# ACYP1 (Acylphosphatase-1) in Sus scrofa

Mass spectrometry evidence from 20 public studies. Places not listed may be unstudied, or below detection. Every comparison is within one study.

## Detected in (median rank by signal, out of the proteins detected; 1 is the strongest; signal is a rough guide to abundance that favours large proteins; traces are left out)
- pituitary gland; no. 910 of 6400 (1 study)
- adenohypophysis; no. 840 of 2600 (1 study)
- retina; no. 430 of 650 (1 study)
- sperm; no. 810 of 1700 (1 study)
- sperm; no. 840 of 1800 (1 study)
- lung; no. 1400 of 4600 (1 study)
- cerebral cortex; no. 1500 of 4600 (1 study)
- skeletal muscle; no. 1200 of 3000 (1 study)
- left atrium; no. 1700 of 5200 (1 study)
- lung; no. 1600 of 4200 (2 studies, 1500 to 1800)
- heart left ventricle; no. 1500 of 3500 (1 study)
- pancreas; no. 2100 of 6500 (2 studies, 1800 to 2500)
- right atrium; no. 1900 of 5200 (1 study)
- caudate nucleus; no. 1900 of 5100 (1 study)
- left ventricle; no. 2000 of 5000 (1 study)
- right ventricle; no. 2100 of 5000 (1 study)
- endometrium; no. 2600 of 5100 (1 study)
- liver; no. 2800 of 5600 (1 study)
- proximal colon; no. 2400 of 3500 (1 study)
- pancreatic ductal organoids; no. 4000 of 8300 (1 study)
- anterior pituitary cells; no. 4000 of 6400 (1 study)

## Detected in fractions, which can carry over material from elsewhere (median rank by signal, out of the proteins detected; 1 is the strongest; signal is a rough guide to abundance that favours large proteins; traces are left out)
- seminal plasma, extracellular vesicles; no. 280 of 1200 (1 study)